Title: C4B63_28g29 (Uncharacterized protein) in Trypanosoma cruzi

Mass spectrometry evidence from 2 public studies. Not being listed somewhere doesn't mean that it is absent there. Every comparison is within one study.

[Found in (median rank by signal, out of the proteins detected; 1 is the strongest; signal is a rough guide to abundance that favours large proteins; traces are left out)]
• cultured cells (Trypanosoma cruzi with Rattus norvegicus): rank 1000 of 3100 (1 study)
• cultured cells: rank 1500 of 3200 (1 study)
• trypomastigotes: rank 1500 of 2300 (1 study)

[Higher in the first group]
• Trypanosoma cruzi Sylvio X10 amastigotes purified from infected H9-C2 cardiomyocyte cultures vs Trypanosoma cruzi Sylvio X10 epimastigotes from axenic culture | amastigotes vs epimastigotes | 1.8× (n=4)